== Indolethylamine N-methyltransferase isoform 1 (INMT), Sus scrofa ==

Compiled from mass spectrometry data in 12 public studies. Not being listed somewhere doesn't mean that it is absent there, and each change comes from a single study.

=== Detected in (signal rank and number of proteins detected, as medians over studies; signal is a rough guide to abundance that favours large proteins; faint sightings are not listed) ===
lung | #220 of 4200 (2 studies, 150 to 290)
lung upper lobe | #330 of 2900 (1 study)
liver | #380 of 3700 (2 studies, 340 to 430)
lung lower lobe | #360 of 3200 (1 study)
lung | #410 of 2800 (2 studies, 350 to 470)
airway leukocytes | #490 of 2400 (1 study)
kidney | #930 of 3300 (1 study)
artery | #1200 of 2100 (1 study)
endometrium | #2200 of 5100 (1 study)
right atrium | #3400 of 5200 (1 study)
left atrium | #3600 of 5200 (1 study)

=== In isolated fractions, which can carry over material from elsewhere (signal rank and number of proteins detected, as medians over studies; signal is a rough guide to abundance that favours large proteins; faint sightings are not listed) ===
liver, cytosol | #210 of 1300 (1 study)
kidney, cytosol | #340 of 1600 (1 study)